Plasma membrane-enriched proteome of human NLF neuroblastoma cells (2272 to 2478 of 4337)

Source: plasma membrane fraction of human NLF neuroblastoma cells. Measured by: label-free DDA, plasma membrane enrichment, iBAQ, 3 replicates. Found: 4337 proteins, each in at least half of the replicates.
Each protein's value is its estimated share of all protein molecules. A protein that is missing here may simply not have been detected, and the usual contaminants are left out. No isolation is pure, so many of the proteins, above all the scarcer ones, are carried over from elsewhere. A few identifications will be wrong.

| rank | gene name | protein | amount (ppm) | detected in |
| --- | --- | --- | --- | --- |
| 2272 | DNAJC9 | DnaJ homolog subfamily C member 9 | 20 | 3/3 |
| 2273 | ADISSP | Adipose-secreted signaling protein | 20 | 3/3 |
| 2274 | CNDP2 | Cytosolic non-specific dipeptidase | 19 | 3/3 |
| 2275 | PLEKHH3 | Pleckstrin homology domain-containing family H member 3 | 19 | 3/3 |
| 2276 | PDZD11 | PDZ domain-containing protein 11 | 19 | 3/3 |
| 2277 | PIR | Pirin | 19 | 3/3 |
| 2278 | NAPG | Gamma-soluble NSF attachment protein | 19 | 3/3 |
| 2279 | RRM1 | Ribonucleoside-diphosphate reductase large subunit | 19 | 3/3 |
| 2280 | SLC35A3 | UDP-N-acetylglucosamine transporter | 19 | 3/3 |
| 2281 | FUBP3 | Far upstream element-binding protein 3 | 19 | 3/3 |
| 2282 | CTNNAL1 | Alpha-catulin | 19 | 3/3 |
| 2283 | MFN2 | Mitofusin-2 | 19 | 3/3 |
| 2284 | SLIRP | SRA stem-loop-interacting RNA-binding protein, mitochondrial | 19 | 3/3 |
| 2285 | BMPR1A | Bone morphogenetic protein receptor type-1A | 19 | 3/3 |
| 2286 | AP3M1 | AP-3 complex subunit mu-1 | 19 | 3/3 |
| 2287 | LYAR | Cell growth-regulating nucleolar protein | 19 | 3/3 |
| 2288 | CEMIP2 | Cell surface hyaluronidase CEMIP2 | 19 | 3/3 |
| 2289 | TMEM50B | Transmembrane protein 50B | 19 | 3/3 |
| 2290 | PSEN2 | Presenilin-2 | 19 | 3/3 |
| 2291 | TMEM259 | Membralin | 19 | 3/3 |
| 2292 | C1QL4 | Complement C1q-like protein 4 | 19 | 3/3 |
| 2293 | FUBP1 | Far upstream element-binding protein 1 | 19 | 3/3 |
| 2294 | DNASE2 | Deoxyribonuclease-2-alpha | 19 | 2/3 |
| 2295 | KIF2A | Kinesin-like protein KIF2A | 19 | 3/3 |
| 2296 | PRKAA1 | 5'-AMP-activated protein kinase catalytic subunit alpha-1 | 19 | 3/3 |
| 2297 | USP14 | Ubiquitin carboxyl-terminal hydrolase 14 | 19 | 3/3 |
| 2298 | TRAPPC3 | Trafficking protein particle complex subunit 3 | 19 | 3/3 |
| 2299 | STAU1 | Double-stranded RNA-binding protein Staufen homolog 1 | 19 | 3/3 |
| 2300 | RABEP1 | Rab GTPase-binding effector protein 1 | 19 | 2/3 |
| 2301 | SMU1 | WD40 repeat-containing protein SMU1 | 19 | 3/3 |
| 2302 | CRELD2 | Protein disulfide isomerase CRELD2 | 19 | 3/3 |
| 2303 | RTN4R | Reticulon-4 receptor | 19 | 3/3 |
| 2304 | AHNAK | Neuroblast differentiation-associated protein AHNAK | 19 | 3/3 |
| 2305 | B4GALT5 | Beta-1,4-galactosyltransferase 5 | 19 | 3/3 |
| 2306 | ACTN1 | Alpha-actinin-1 | 19 | 3/3 |
| 2307 | EFNB1 | Ephrin-B1 | 19 | 3/3 |
| 2308 | GDAP2 | Ganglioside-induced differentiation-associated protein 2 | 19 | 3/3 |
| 2309 | VPS33A | Vacuolar protein sorting-associated protein 33A | 19 | 3/3 |
| 2310 | MCOLN1 | Mucolipin-1 | 19 | 3/3 |
| 2311 | TCOF1 | Treacle protein | 19 | 3/3 |
| 2312 | COL1A1 | Collagen alpha-1(I) chain | 19 | 3/3 |
| 2313 | LAPTM4A | Lysosomal-associated transmembrane protein 4A | 19 | 3/3 |
| 2314 | SNX27 | Sorting nexin-27 | 18 | 3/3 |
| 2315 | CAPNS1 | Calpain small subunit 1 | 18 | 3/3 |
| 2316 | ITGA7 | Integrin alpha-7 | 18 | 3/3 |
| 2317 | AKR1A1 | Aldo-keto reductase family 1 member A1 | 18 | 3/3 |
| 2318 | SLC5A3 | Sodium/myo-inositol cotransporter | 18 | 3/3 |
| 2319 | FKBP14 | Peptidyl-prolyl cis-trans isomerase FKBP14 | 18 | 3/3 |
| 2320 | MYCBP | c-Myc-binding protein | 18 | 3/3 |
| 2321 | ZDHHC20 | Palmitoyltransferase ZDHHC20 | 18 | 3/3 |
| 2322 | PLSCR3 | Phospholipid scramblase 3 | 18 | 3/3 |
| 2323 | ULBP1 | UL16-binding protein 1 | 18 | 3/3 |
| 2324 | PLPBP | Pyridoxal phosphate homeostasis protein | 18 | 3/3 |
| 2325 | SF3A2 | Splicing factor 3A subunit 2 | 18 | 3/3 |
| 2326 | TIGAR | Fructose-2,6-bisphosphatase TIGAR | 18 | 3/3 |
| 2327 | VPS37B | Vacuolar protein sorting-associated protein 37B | 18 | 3/3 |
| 2328 | UBTD1 | Ubiquitin domain-containing protein 1 | 18 | 3/3 |
| 2329 | NUP35 | Nucleoporin NUP35 | 18 | 3/3 |
| 2330 | VCL | Vinculin | 18 | 3/3 |
| 2331 | TBRG4 | FAST kinase domain-containing protein 4 | 18 | 3/3 |
| 2332 | MBOAT2 | Membrane-bound glycerophospholipid O-acyltransferase 2 | 18 | 3/3 |
| 2333 | RNF121 | E3 ubiquitin ligase RNF121 | 18 | 3/3 |
| 2334 | VASN | Vasorin | 18 | 3/3 |
| 2335 | NME4 | Nucleoside diphosphate kinase, mitochondrial | 18 | 3/3 |
| 2336 | BCLAF1 | Bcl-2-associated transcription factor 1 | 18 | 3/3 |
| 2337 | SKIC8 | Superkiller complex protein 8 | 18 | 3/3 |
| 2338 | NT5C3A | Cytosolic 5'-nucleotidase 3A | 18 | 3/3 |
| 2339 | CPOX | Oxygen-dependent coproporphyrinogen-III oxidase, mitochondrial | 18 | 3/3 |
| 2340 | P3H4 | Endoplasmic reticulum protein SC65 | 18 | 3/3 |
| 2341 | PARD3 | Partitioning defective 3 homolog | 18 | 3/3 |
| 2342 | SLC27A3 | Long-chain fatty acid transport protein 3 | 18 | 3/3 |
| 2343 | DDX19A | ATP-dependent RNA helicase DDX19A | 18 | 3/3 |
| 2344 | SMO | Protein smoothened | 18 | 3/3 |
| 2345 | EMC10 | ER membrane protein complex subunit 10 | 18 | 3/3 |
| 2346 | MARCHF6 | E3 ubiquitin-protein ligase MARCHF6 | 18 | 3/3 |
| 2347 | EXOC2 | Exocyst complex component 2 | 18 | 3/3 |
| 2348 | GEMIN2 | Gem-associated protein 2 | 18 | 2/3 |
| 2349 | ANKLE2 | Ankyrin repeat and LEM domain-containing protein 2 | 18 | 3/3 |
| 2350 | CORO7 | Coronin-7 | 18 | 3/3 |
| 2351 | FAM136A | Protein FAM136A | 18 | 3/3 |
| 2352 | DNAAF5 | Dynein axonemal assembly factor 5 | 18 | 3/3 |
| 2353 | UQCC1 | Ubiquinol-cytochrome c reductase complex assembly factor 1 | 18 | 3/3 |
| 2354 | TMEM9B | Transmembrane protein 9B | 17 | 3/3 |
| 2355 | ATP8A1 | Phospholipid-transporting ATPase IA | 17 | 3/3 |
| 2356 | SLC12A4 | Solute carrier family 12 member 4 | 17 | 3/3 |
| 2357 | ECH1 | Delta(3,5)-Delta(2,4)-dienoyl-CoA isomerase, mitochondrial | 17 | 3/3 |
| 2358 | ATG3 | Ubiquitin-like-conjugating enzyme ATG3 | 17 | 3/3 |
| 2359 | ARHGEF7 | Rho guanine nucleotide exchange factor 7 | 17 | 3/3 |
| 2360 | F2R | Proteinase-activated receptor 1 | 17 | 3/3 |
| 2361 | BCCIP | BRCA2 and CDKN1A-interacting protein | 17 | 3/3 |
| 2362 | SEC23IP | SEC23-interacting protein | 17 | 3/3 |
| 2363 | CNNM2 | Metal transporter CNNM2 | 17 | 3/3 |
| 2364 | CAPN2 | Calpain-2 catalytic subunit | 17 | 3/3 |
| 2365 | CORO1A | Coronin-1A | 17 | 3/3 |
| 2366 | IMP3 | U3 small nucleolar ribonucleoprotein protein IMP3 | 17 | 2/3 |
| 2367 | INPP5K | Inositol polyphosphate 5-phosphatase K | 17 | 3/3 |
| 2368 | PRKACB | cAMP-dependent protein kinase catalytic subunit beta | 17 | 3/3 |
| 2369 | NCAPH | Condensin complex subunit 2 | 17 | 3/3 |
| 2370 | KIAA0319L | Dyslexia-associated protein KIAA0319-like protein | 17 | 3/3 |
| 2371 | HLA-A | HLA class I histocompatibility antigen, A alpha chain | 17 | 3/3 |
| 2372 | CHMP1B | Charged multivesicular body protein 1b | 17 | 2/3 |
| 2373 | VSNL1 | Visinin-like protein 1 | 17 | 3/3 |
| 2374 | EPHA7 | Ephrin type-A receptor 7 | 17 | 3/3 |
| 2375 | RBM42 | RNA-binding protein 42 | 17 | 3/3 |
| 2376 | G3BP2 | Ras GTPase-activating protein-binding protein 2 | 17 | 3/3 |
| 2377 | LRRC40 | Leucine-rich repeat-containing protein 40 | 17 | 3/3 |
| 2378 | MTARC1 | Mitochondrial amidoxime-reducing component 1 | 17 | 3/3 |
| 2379 | PMVK | Phosphomevalonate kinase | 17 | 3/3 |
| 2380 | HIGD1A | HIG1 domain family member 1A, mitochondrial | 17 | 2/3 |
| 2381 | TRAPPC5 | Trafficking protein particle complex subunit 5 | 17 | 3/3 |
| 2382 | EIF2B5 | Translation initiation factor eIF2B subunit epsilon | 17 | 3/3 |
| 2383 | ITGB8 | Integrin beta-8 | 17 | 3/3 |
| 2384 | PPFIBP1 | Liprin-beta-1 | 17 | 3/3 |
| 2385 | BDH2 | Dehydrogenase/reductase SDR family member 6 | 17 | 3/3 |
| 2386 | NUBP1 | Cytosolic Fe-S cluster assembly factor NUBP1 | 17 | 3/3 |
| 2387 | CCDC90B | Coiled-coil domain-containing protein 90B, mitochondrial | 17 | 3/3 |
| 2388 | NRSN2 | Neurensin-2 | 17 | 3/3 |
| 2389 | SSBP1 | Single-stranded DNA-binding protein, mitochondrial | 17 | 3/3 |
| 2390 | SPPL3 | Signal peptide peptidase-like 3 | 17 | 3/3 |
| 2391 | TNPO1 | Transportin-1 | 17 | 3/3 |
| 2392 | MAPKAP1 | Target of rapamycin complex 2 subunit MAPKAP1 | 17 | 2/3 |
| 2393 | FAM107B | Protein FAM107B | 17 | 3/3 |
| 2394 | ATP1A3 | Sodium/potassium-transporting ATPase subunit alpha-3 | 17 | 3/3 |
| 2395 | KHSRP | Far upstream element-binding protein 2 | 17 | 3/3 |
| 2396 | COA6 | Cytochrome c oxidase assembly factor 6 homolog | 17 | 2/3 |
| 2397 | PARL | Presenilin-associated rhomboid-like protein, mitochondrial | 17 | 3/3 |
| 2398 | BCL2 | Apoptosis regulator Bcl-2 | 17 | 3/3 |
| 2399 | STX5 | Syntaxin-5 | 16 | 3/3 |
| 2400 | PSPC1 | Paraspeckle component 1 | 16 | 3/3 |
| 2401 | SLC1A3 | Excitatory amino acid transporter 1 | 16 | 3/3 |
| 2402 | DCTN4 | Dynactin subunit 4 | 16 | 3/3 |
| 2403 | SNX4 | Sorting nexin-4 | 16 | 3/3 |
| 2404 | DLD | Dihydrolipoyl dehydrogenase, mitochondrial | 16 | 3/3 |
| 2405 | HSPA14 | Heat shock 70 kDa protein 14 | 16 | 3/3 |
| 2406 | MITD1 | MIT domain-containing protein 1 | 16 | 3/3 |
| 2407 | MRPL28 | Large ribosomal subunit protein bL28m | 16 | 3/3 |
| 2408 | DLST | Dihydrolipoyllysine-residue succinyltransferase component of 2-oxoglutarate dehydrogenase complex, mitochondrial | 16 | 3/3 |
| 2409 | PAQR7 | Membrane progestin receptor alpha | 16 | 3/3 |
| 2410 | ECHS1 | Enoyl-CoA hydratase, mitochondrial | 16 | 3/3 |
| 2411 | AHCYL1 | S-adenosylhomocysteine hydrolase-like protein 1 | 16 | 3/3 |
| 2412 | RETSAT | All-trans-retinol 13,14-reductase | 16 | 3/3 |
| 2413 | RFC2 | Replication factor C subunit 2 | 16 | 3/3 |
| 2414 | FCGRT | IgG receptor FcRn large subunit p51 | 16 | 3/3 |
| 2415 | BZW2 | eIF5-mimic protein 1 | 16 | 3/3 |
| 2416 | C6orf89 | Bombesin receptor-activated protein C6orf89 | 16 | 3/3 |
| 2417 | HDLBP | Vigilin | 16 | 3/3 |
| 2418 | SHISA4 | Protein shisa-4 | 16 | 2/3 |
| 2419 | FAM98A | Protein FAM98A | 16 | 3/3 |
| 2420 | MPP1 | 55 kDa erythrocyte membrane protein | 16 | 3/3 |
| 2421 | DLAT | Dihydrolipoyllysine-residue acetyltransferase component of pyruvate dehydrogenase complex, mitochondrial | 16 | 3/3 |
| 2422 | PLPP1 | Phospholipid phosphatase 1 | 16 | 3/3 |
| 2423 | DR1 | Protein Dr1 | 16 | 2/3 |
| 2424 | RNF7 | RING-box protein 2 | 16 | 3/3 |
| 2425 | PXYLP1 | 2-phosphoxylose phosphatase 1 | 16 | 3/3 |
| 2426 | ATP11A | Phospholipid-transporting ATPase IH | 16 | 3/3 |
| 2427 | C17orf75 | Protein Njmu-R1 | 16 | 3/3 |
| 2428 | IPO4 | Importin-4 | 16 | 3/3 |
| 2429 | TMEM65 | Transmembrane protein 65 | 16 | 2/3 |
| 2430 | CD99L2 | CD99 antigen-like protein 2 | 16 | 2/3 |
| 2431 | CNN2 | Calponin-2 | 16 | 3/3 |
| 2432 | FSD1 | Fibronectin type III and SPRY domain-containing protein 1 | 16 | 3/3 |
| 2433 | ALG6 | Dolichyl pyrophosphate Man9GlcNAc2 alpha-1,3-glucosyltransferase | 16 | 3/3 |
| 2434 | NAMPT | Nicotinamide phosphoribosyltransferase | 16 | 3/3 |
| 2435 | SMARCE1 | SWI/SNF-related matrix-associated actin-dependent regulator of chromatin subfamily E member 1 | 16 | 2/3 |
| 2436 | GLRX | Glutaredoxin-1 | 16 | 2/3 |
| 2437 | ACTR10 | Actin-related protein 10 | 16 | 3/3 |
| 2438 | CHMP4A | Charged multivesicular body protein 4a | 16 | 3/3 |
| 2439 | HUWE1 | E3 ubiquitin-protein ligase HUWE1 | 16 | 3/3 |
| 2440 | CSNK1A1/CSNK1A1L | Casein kinase I isoform alpha | 16 | 3/3 |
| 2441 | MACF1 | Microtubule-actin cross-linking factor 1, isoforms 1/2/3/4/5 | 16 | 3/3 |
| 2442 | EXOC5 | Exocyst complex component 5 | 16 | 3/3 |
| 2443 | CHPF2 | Chondroitin sulfate glucuronyltransferase | 16 | 3/3 |
| 2444 | ANK3 | Ankyrin-3 | 16 | 3/3 |
| 2445 | SPPL2B | Signal peptide peptidase-like 2B | 16 | 3/3 |
| 2446 | EIF3D | Eukaryotic translation initiation factor 3 subunit D | 16 | 3/3 |
| 2447 | CCZ1/CCZ1B | Vacuolar fusion protein CCZ1 homolog | 16 | 3/3 |
| 2448 | SEC24B | Protein transport protein Sec24B | 16 | 3/3 |
| 2449 | CPPED1 | Serine/threonine-protein phosphatase CPPED1 | 16 | 3/3 |
| 2450 | SLC26A2 | Sulfate transporter | 16 | 3/3 |
| 2451 | ARV1 | Protein ARV1 | 15 | 3/3 |
| 2452 | B3GLCT | Beta-1,3-glucosyltransferase | 15 | 3/3 |
| 2453 | G3BP1 | Ras GTPase-activating protein-binding protein 1 | 15 | 3/3 |
| 2454 | PPIC | Peptidyl-prolyl cis-trans isomerase C | 15 | 2/3 |
| 2455 | AP3B1 | AP-3 complex subunit beta-1 | 15 | 3/3 |
| 2456 | TIMM44 | Mitochondrial import inner membrane translocase subunit TIM44 | 15 | 3/3 |
| 2457 | TOR2A | Torsin-2A | 15 | 3/3 |
| 2458 | UBXN8 | UBX domain-containing protein 8 | 15 | 3/3 |
| 2459 | SLC25A25 | Mitochondrial adenyl nucleotide antiporter SLC25A25 | 15 | 3/3 |
| 2460 | SLC25A17 | Peroxisomal membrane protein PMP34 | 15 | 3/3 |
| 2461 | PGM3 | Phosphoacetylglucosamine mutase | 15 | 3/3 |
| 2462 | TMEM175 | Endosomal/lysosomal proton channel TMEM175 | 15 | 3/3 |
| 2463 | GFPT1 | Glutamine--fructose-6-phosphate aminotransferase [isomerizing] 1 | 15 | 3/3 |
| 2464 | CRKL | Crk-like protein | 15 | 3/3 |
| 2465 | NOP2 | 28S rRNA (cytosine(4447)-C(5))-methyltransferase | 15 | 3/3 |
| 2466 | TREX1 | Three-prime repair exonuclease 1 | 15 | 3/3 |
| 2467 | PIGA | Phosphatidylinositol N-acetylglucosaminyltransferase subunit A | 15 | 3/3 |
| 2468 | SPPL2A | Signal peptide peptidase-like 2A | 15 | 3/3 |
| 2469 | AVL9 | Late secretory pathway protein AVL9 homolog | 15 | 3/3 |
| 2470 | LMF2 | Lipase maturation factor 2 | 15 | 3/3 |
| 2471 | SLC35F2 | Solute carrier family 35 member F2 | 15 | 3/3 |
| 2472 | SORL1 | Sortilin-related receptor | 15 | 3/3 |
| 2473 | RAB4B | Ras-related protein Rab-4B | 15 | 3/3 |
| 2474 | SEPTIN3 | Neuronal-specific septin-3 | 15 | 3/3 |
| 2475 | LRCH3 | DISP complex protein LRCH3 | 15 | 3/3 |
| 2476 | TNPO3 | Transportin-3 | 15 | 3/3 |
| 2477 | CYTH3/CYTH2 | Cytohesin-3 | 15 | 3/3 |
| 2478 | COPG1 | Coatomer subunit gamma-1 | 15 | 3/3 |